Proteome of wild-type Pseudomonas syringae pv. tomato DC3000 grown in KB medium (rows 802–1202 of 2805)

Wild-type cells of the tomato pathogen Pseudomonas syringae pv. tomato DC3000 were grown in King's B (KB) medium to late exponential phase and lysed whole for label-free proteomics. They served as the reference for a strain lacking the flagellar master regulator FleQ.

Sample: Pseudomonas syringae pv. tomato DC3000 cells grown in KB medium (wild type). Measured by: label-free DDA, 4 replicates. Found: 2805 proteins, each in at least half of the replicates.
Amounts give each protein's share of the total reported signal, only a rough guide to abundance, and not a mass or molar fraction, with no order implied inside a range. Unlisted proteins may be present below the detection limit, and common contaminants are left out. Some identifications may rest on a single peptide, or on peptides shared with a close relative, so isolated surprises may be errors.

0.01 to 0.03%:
gene or accession	protein
anmK	Anhydro-N-acetylmuramic acid kinase
argF	Ornithine carbamoyltransferase
argJ	Arginine biosynthesis bifunctional protein ArgJ
argS	Arginine--tRNA ligase
betB	Betaine aldehyde dehydrogenase
cheB1	Protein-glutamate methylesterase/protein-glutamine glutaminase 1
csrA3	Translational regulator CsrA 3
cysG	Siroheme synthase
dadA	D-amino acid dehydrogenase
ddlA	D-alanine--D-alanine ligase A
der	GTPase Der
dnaA	Chromosomal replication initiator protein DnaA
dxr	1-deoxy-D-xylulose 5-phosphate reductoisomerase
dxs	1-deoxy-D-xylulose-5-phosphate synthase
fadA	3-ketoacyl-CoA thiolase
glgA	Glycogen synthase
glgB	1,4-alpha-glucan branching enzyme GlgB
glmS	Glutamine--fructose-6-phosphate aminotransferase [isomerizing]
glnE	Bifunctional glutamine synthetase adenylyltransferase/adenylyl-removing enzyme
glnS	Glutamine--tRNA ligase
gmk	Guanylate kinase
hemL	Glutamate-1-semialdehyde 2,1-aminomutase
hisZ	ATP phosphoribosyltransferase regulatory subunit
hscB	Co-chaperone protein HscB homolog
ihfB	Integration host factor subunit beta
kptA	Probable RNA 2'-phosphotransferase
lepA	Elongation factor 4
ligA	DNA ligase
lipA	Lipoyl synthase
lolD	Lipoprotein-releasing system ATP-binding protein LolD
mnmG	tRNA uridine 5-carboxymethylaminomethyl modification enzyme MnmG
moaC	Cyclic pyranopterin monophosphate synthase
mscL	Large-conductance mechanosensitive channel
msrA	Peptide methionine sulfoxide reductase MsrA
msrB	Peptide methionine sulfoxide reductase MsrB
mtnA	Methylthioribose-1-phosphate isomerase
mutL	DNA mismatch repair protein MutL
mutS	DNA mismatch repair protein MutS
nadE	NH(3)-dependent NAD(+) synthetase
norM	Probable multidrug resistance protein NorM
panC	Pantothenate synthetase
ppc	Phosphoenolpyruvate carboxylase
pqqC	Pyrroloquinoline-quinone synthase
prs	Ribose-phosphate pyrophosphokinase
PSPTO_0004	
PSPTO_0064	HDOD domain-containing protein
PSPTO_0068	
PSPTO_0071	Lipoprotein, putative
PSPTO_0073	
PSPTO_0079	Exodeoxyribonuclease III, putative
PSPTO_0085	
PSPTO_0087	Bacterial extracellular solute-binding protein, family 5
PSPTO_0100	
PSPTO_0107	Acetyl-CoA hydrolase/transferase C-terminal domain-containing protein
PSPTO_0138	Probable ATP-binding protein YheS
PSPTO_0156	DUF883 domain-containing protein
PSPTO_0163	4,5-dioxygenase
PSPTO_0165	Sulfatase family protein
PSPTO_0182	Lipid A biosynthesis lauroyl acyltransferase, putative
PSPTO_0201	Conserved domain protein
PSPTO_0215	
PSPTO_0223	DUF484 family protein
PSPTO_0232	Uncharacterized protein
PSPTO_0244	(S)-ureidoglycine aminohydrolase cupin domain-containing protein
PSPTO_0322	Adenylate cyclase
PSPTO_0329	
PSPTO_0344	
PSPTO_0345	DUF2782 domain-containing protein
PSPTO_0352	
PSPTO_0386	
PSPTO_0408	Metalloprotease TldD/E C-terminal domain-containing protein
PSPTO_0409	TldD/PmbA family protein
PSPTO_0412	Uncharacterized protein
PSPTO_0426	Peptidase, M16 family
PSPTO_0455	
PSPTO_0471	Nucleotidyltransferase, putative
PSPTO_0500	3-methylmercaptopropionyl-CoA dehydrogenase
PSPTO_0506	3-methylmercaptopropionyl-CoA dehydrogenase
PSPTO_0546	UPF0229 protein PSPTO_0546
PSPTO_0654	
PSPTO_0659	Inositol monophosphatase family protein
PSPTO_0678	NAD-dependent epimerase/dehydratase family protein
PSPTO_0690	
PSPTO_0692	
PSPTO_0730	
PSPTO_0748	non-specific serine/threonine protein kinase
PSPTO_0755	Transcriptional regulator, LysR family
PSPTO_0757	Adenine deaminase
PSPTO_0782	
PSPTO_0783	
PSPTO_0791	Phosphonate ABC transporter, periplasmic phosphonate-binding protein, putative
PSPTO_0855	ParA family protein
PSPTO_0919	MOSC domain protein
PSPTO_0933	ATP-grasp domain-containing protein
PSPTO_0941	
PSPTO_0946	Tellurium resistance protein, putative
PSPTO_0947	TIGR00266 family protein
PSPTO_0957	
PSPTO_0963	
PSPTO_0964	Alginate biosynthesis transcriptional regulatory protein AlgB
PSPTO_0978	Uncharacterized protein
PSPTO_0981	
PSPTO_0990	Uncharacterized protein
PSPTO_0998	Protein YjdM
PSPTO_1005	
PSPTO_1008	Methyl-accepting chemotaxis protein
PSPTO_1075	O-antigen ABC transporter, ATP-binding protein, putative
PSPTO_1081	
PSPTO_1089	Type I restriction enzyme endonuclease subunit
PSPTO_1119	Oxidoreductase, short chain dehydrogenase/reductase family
PSPTO_1126	Renalase
PSPTO_1164	OmpA family protein
PSPTO_1244	UPF0246 protein PSPTO_1244
PSPTO_1250	Curli production assembly/transport component CsgG
PSPTO_1256	Amino acid ABC transporter, permease protein
PSPTO_1261	SnoaL-like domain-containing protein
PSPTO_1290	DNA-binding response regulator
PSPTO_1293	Glucose ABC transporter, permease protein, putative
PSPTO_1299	
PSPTO_1304	DUF2383 domain-containing protein
PSPTO_1323	Chemotaxis protein CheV, putative
PSPTO_1330	Glycosyl transferase, group 2 family protein
PSPTO_1337	Oxidoreductase, zinc-binding protein
PSPTO_1365	
PSPTO_1436	Ancillary SecYEG translocon subunit
PSPTO_1440	Aminotransferase, classes I and II
PSPTO_1443	Oxaloacetate decarboxylase
PSPTO_1451	Glycosyl hydrolase-like 10 domain-containing protein
PSPTO_1472	
PSPTO_1481	
PSPTO_1518	DUF4197 domain-containing protein
PSPTO_1522	rRNA large subunit methyltransferase A, putative
PSPTO_1565	
PSPTO_1606	histidine kinase
PSPTO_1635	HicB-like antitoxin of toxin-antitoxin system domain-containing protein
PSPTO_1667	Universal stress protein family
PSPTO_1690	Uncharacterized protein
PSPTO_1696	DUF2058 domain-containing protein
PSPTO_1699	
PSPTO_1707	L-sorbosone dehydrogenase
PSPTO_1743	Hydrolase, Atz/Trz family
PSPTO_1756	
PSPTO_1768	Transcriptional regulator, MarR family
PSPTO_1798	SelT/SelW/SelH family protein
PSPTO_1822	
PSPTO_1851	Uncharacterized protein
PSPTO_1882	Peptidase, M20/M25/M40 family
PSPTO_1887	Transcriptional regulator, LysR family
PSPTO_1891	
PSPTO_1910	SH3b domain-containing protein
PSPTO_1914	Oxidoreductase, short chain dehydrogenase/reductase family
PSPTO_1918	Glycosyl transferase, group 2 family protein
PSPTO_1923	Pilus assembly protein PilZ
PSPTO_1925	Negative regulator of flagellin synthesis
PSPTO_1947	Glycosyl transferase, group 2 family protein
PSPTO_1952	
PSPTO_1960	Flagellar assembly protein FliH
PSPTO_1980	
PSPTO_1993	
PSPTO_2012	Uncharacterized protein
PSPTO_2014	
PSPTO_2030	Muramoyltetrapeptide carboxypeptidase, putative
PSPTO_2040	
PSPTO_2041	Uncharacterized protein
PSPTO_2061	Transglutaminase-like domain protein
PSPTO_2101	
PSPTO_2148	Pyoverdine sidechain peptide synthetase II, D-Asp-L-Thr component
PSPTO_2155	Aminotransferase, class V
PSPTO_2178	
PSPTO_2181	Transcriptional regulator, IclR family
PSPTO_2193	START domain-containing protein
PSPTO_2245	
PSPTO_2251	CHAD domain-containing protein
PSPTO_2275	
PSPTO_2276	
PSPTO_2277	5'-nucleotidase, putative
PSPTO_2280	
PSPTO_2281	Phosphoserine phosphatase
PSPTO_2315	DUF469 domain-containing protein
PSPTO_2352	
PSPTO_2353	
PSPTO_2371	
PSPTO_2373	Inosine/uridine-preferring nucleoside hydrolase
PSPTO_2430	Cysteine synthase B
PSPTO_2441	Methyl-accepting chemotaxis protein
PSPTO_2454	
PSPTO_2492	Oxidoreductase, short-chain dehydrogenase/reductase family
PSPTO_2514	Chalcone isomerase domain-containing protein
PSPTO_2525	Transcriptional regulator, IclR family
PSPTO_2588	Bacterial luciferase family protein
PSPTO_2616	Methyl-accepting chemotaxis protein
PSPTO_2680	
PSPTO_2687	DUF1993 domain-containing protein
PSPTO_2697	Oxidoreductase, zinc-binding protein
PSPTO_2705	Mannitol ABC transporter, permease protein
PSPTO_2708	
PSPTO_2729	DUF934 domain-containing protein
PSPTO_2744	Transcriptional regulator, LysR family
PSPTO_2753	HlyD family secretion protein
PSPTO_2761	Maltokinase
PSPTO_2766	Probable ATP-binding protein YbiT
PSPTO_2782	
PSPTO_2872	HopL1 protein
PSPTO_2930	ABM domain-containing protein
PSPTO_2952	Glycosidase, putative
PSPTO_2973	
PSPTO_3020	NmrA-like domain-containing protein
PSPTO_3024	
PSPTO_3039	Alcohol dehydrogenase, zinc-containing protein
PSPTO_3040	Transcriptional regulator, LysR family
PSPTO_3079	NAD(P)-binding domain-containing protein
PSPTO_3102	TPR domain protein
PSPTO_3106	
PSPTO_3112	
PSPTO_3116	Conserved domain protein
PSPTO_3121	
PSPTO_3130	
PSPTO_3148	Magnesium chelatase, subunit ChII, putative
PSPTO_3162	Probable transcriptional regulatory protein PSPTO_3162
PSPTO_3163	enoyl-CoA hydratase
PSPTO_3179	PqiB family protein
PSPTO_3237	Methyl-accepting chemotaxis protein
PSPTO_3278	AGE family epimerase/isomerase
PSPTO_3291	Methyl-accepting chemotaxis protein
PSPTO_3319	Transcriptional regulator, TetR family
PSPTO_3342	Glycosyl transferase, putative
PSPTO_3364	
PSPTO_3437	Peptidase, M24 family protein
PSPTO_3443	Tyrosine-protein kinase
PSPTO_3456	3-oxoadipate CoA-transferase
PSPTO_3461	
PSPTO_3471	Monovalent cation:proton antiporter, putative
PSPTO_3487	DnaK suppressor protein, putative
PSPTO_3492	Oxidoreductase, Gfo/Idh/MocA family
PSPTO_3496	
PSPTO_3497	
PSPTO_3506	Probable S-methyl-5'-thioinosine phosphorylase
PSPTO_3507	
PSPTO_3513	PasA protein
PSPTO_3521	
PSPTO_3522	Soluble lytic murein transglycosylase, putative
PSPTO_3527	Probable lipid kinase YegS-like
PSPTO_3538	Bacterial transferase, hexapeptide repeat protein
PSPTO_3558	
PSPTO_3569	DUF1652 domain-containing protein
PSPTO_3616	Peptidase C14 caspase domain-containing protein
PSPTO_3646	
PSPTO_3677	Plasmid stabilization system protein
PSPTO_3687	L-sorbosone dehydrogenase
PSPTO_3700	Oxidoreductase, aldo/keto reductase family
PSPTO_3759	MoxR protein, putative
PSPTO_3770	FAH family protein
PSPTO_3777	Membrane protein, putative
PSPTO_3790	DUF1315 family protein
PSPTO_3806	
PSPTO_3818	LysM domain-containing protein
PSPTO_3821	Lipoprotein, putative
PSPTO_3833	
PSPTO_3857	Acyl-coenzyme A dehydrogenase
PSPTO_3871	
PSPTO_3878	ABC transporter, periplasmic substrate-binding protein
PSPTO_3893	Glyoxalase, putative
PSPTO_3901	Aspartyl/asparaginy/proline hydroxylase domain-containing protein
PSPTO_3902	
PSPTO_3905	ATPase, AAA family
PSPTO_3908	DUF2937 family protein
PSPTO_3913	Putative HNH nuclease YajD
PSPTO_3920	D-isomer specific 2-hydroxyacid dehydrogenase family protein
PSPTO_3974	
PSPTO_3986	HIT domain-containing protein
PSPTO_4022	DUF1456 family protein
PSPTO_4031	AMP nucleosidase
PSPTO_4095	
PSPTO_4097	
PSPTO_4113	Lipoprotein, putative
PSPTO_4114	FAD-dependent protein C-terminal domain-containing protein
PSPTO_4119	
PSPTO_4120	
PSPTO_4146	Iron-sulfur cluster carrier protein
PSPTO_4160	
PSPTO_4174	Amino acid ABC transporter, ATP-binding protein
PSPTO_4180	
PSPTO_4181	8-oxo-dGTP diphosphatase
PSPTO_4193	Iron utilization protein, putative
PSPTO_4210	
PSPTO_4211	Lipoprotein, putative
PSPTO_4224	
PSPTO_4290	
PSPTO_4298	Flavin reductase like domain-containing protein
PSPTO_4305	Outer membrane efflux protein
PSPTO_4307	
PSPTO_4325	Uncharacterized protein
PSPTO_4343	Insecticidal toxin protein, putative
PSPTO_4359	Conserved domain protein
PSPTO_4396	Corrinoid adenosyltransferase
PSPTO_4435	Trypsin domain protein
PSPTO_4448	Arabinose 5-phosphate isomerase
PSPTO_4453	
PSPTO_4465	
PSPTO_4471	
PSPTO_4513	Coenzyme Q-binding protein COQ10 START domain-containing protein
PSPTO_4516	Secreted protein
PSPTO_4553	DNA-binding response regulator
PSPTO_4562	Dipeptide ABC transporter, permease protein
PSPTO_4563	
PSPTO_4564	ABC-type dipeptide transporter
PSPTO_4612	Transcriptional regulator, LysR family
PSPTO_4636	Cobalamin synthesis protein/P47K family protein
PSPTO_4664	DEAD-box ATP-dependent RNA helicase RhpA
PSPTO_4680	
PSPTO_4681	
PSPTO_4710	
PSPTO_4735	
PSPTO_4751	DNA 3'-5' helicase
PSPTO_4752	Uncharacterized protein
PSPTO_4762	von Willebrand factor type A domain protein
PSPTO_4793	Transcriptional regulator, AsnC family
PSPTO_4794	
PSPTO_4805	PhoH-like protein
PSPTO_4820	UPF0250 protein PSPTO_4820
PSPTO_4839	DUF2333 family protein
PSPTO_4849	Flp family type IVb pilin
PSPTO_4865	
PSPTO_4947	
PSPTO_4956	Molecular chaperone
PSPTO_4957	Phosphoserine phosphatase
PSPTO_4973	ADP-ribose pyrophosphatase
PSPTO_4980	Oxidoreductase, FAD-binding protein
PSPTO_5000	
PSPTO_5011	Protein ElaA
PSPTO_5017	Bifunctional protein PutA
PSPTO_5045	Twitching motility protein
PSPTO_5075	
PSPTO_5125	SPOR domain-containing protein
PSPTO_5128	
PSPTO_5133	Penicillin-binding protein 1A
PSPTO_5151	
PSPTO_5159	Methyl-accepting chemotaxis protein
PSPTO_5171	Formimidoylglutamate deiminase
PSPTO_5178	serine O-acetyltransferase
PSPTO_5191	AcrB/AcrD/AcrF family protein
PSPTO_5224	UPF0149 protein PSPTO_5224
PSPTO_5225	TIGR02449 family protein
PSPTO_5260	
PSPTO_5269	
PSPTO_5279	
PSPTO_5292	Fumarylacetoacetate hydrolase family protein
PSPTO_5300	Penicillin amidase family protein
PSPTO_5326	Rhodanese-like domain protein
PSPTO_5329	Carboxyl-terminal protease family protein
PSPTO_5343	Probable Fe(2+)-trafficking protein
PSPTO_5358	Amino acid ABC transporter, periplasmic amino acid-binding protein
PSPTO_5385	Uncharacterized protein
PSPTO_5388	Stability cassette protein, putative
PSPTO_5396	
PSPTO_5397	
PSPTO_5402	MutT/nudix family protein
PSPTO_5405	Transcriptional regulator, LysR family
PSPTO_5415	Rhs element Vgr protein
PSPTO_5421	Lipoprotein, putative
PSPTO_5422	FHA domain protein
PSPTO_5434	ImpA N-terminal domain-containing protein
PSPTO_5436	Rhs element Vgr protein
PSPTO_5451	DUF945 domain-containing protein
PSPTO_5489	Cytosolic long-chain acyl-CoA thioester hydrolase family protein
PSPTO_5490	Putative glucose-6-phosphate 1-epimerase
PSPTO_5516	
PSPTO_5537	Alpha/beta fold hydrolase
PSPTO_5624	
PSPTO_5640	DUF4174 domain-containing protein
PSPTO_B0021	AAA domain-containing protein
PSPTO_B0034	Uncharacterized protein
purD	Phosphoribosylamine--glycine ligase
purH	Bifunctional purine biosynthesis protein PurH
purM	Phosphoribosylformylglycinamidine cyclo-ligase
pyrG	CTP synthase
queF	NADPH-dependent 7-cyano-7-deazaguanine reductase
recR	Recombination protein RecR
rhlB	ATP-dependent RNA helicase RhlB
ribA	GTP cyclohydrolase-2
rimO	Ribosomal protein uS12 methylthiotransferase RimO
rlmN	Dual-specificity RNA methyltransferase RlmN
rplY	Large ribosomal subunit protein bL25
rpmF	Large ribosomal subunit protein bL32
rpmI	Large ribosomal subunit protein bL35
rppH	RNA pyrophosphohydrolase
rsgA	Small ribosomal subunit biogenesis GTPase RsgA
ruvA	Holliday junction branch migration complex subunit RuvA
ruvB	Holliday junction branch migration complex subunit RuvB
selD	Selenide, water dikinase
stbB	Plasmid stability protein StbB
sthA	Soluble pyridine nucleotide transhydrogenase
tatA	Sec-independent protein translocase protein TatA
thiC	Phosphomethylpyrimidine synthase
thiI	tRNA sulfurtransferase
thyA	Thymidylate synthase
tmk	Thymidylate kinase
trhO	tRNA uridine(34) hydroxylase
tusA	Sulfur carrier protein TusA
ubiG	Ubiquinone biosynthesis O-methyltransferase
ureC	Urease subunit alpha